**CAPZA1 F-actin-capping protein subunit alpha in Felis catus**

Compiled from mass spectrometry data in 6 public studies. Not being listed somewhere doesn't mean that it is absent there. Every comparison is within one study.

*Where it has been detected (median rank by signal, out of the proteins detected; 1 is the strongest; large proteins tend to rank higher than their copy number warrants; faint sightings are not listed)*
oocytes  no. 360 of 3200 (1 study)
skeletal muscle  no. 400 of 2100 (1 study)
connective tissue  no. 400 of 1800 (1 study)
adipose tissue  no. 240 of 350 (1 study)
renal medulla  no. 660 of 2400 (1 study)
heart  no. 340 of 530 (1 study)
renal cortex  no. 920 of 2600 (1 study)
blood serum  no. 720 of 1600 (1 study)
brain  no. 830 of 1300 (1 study)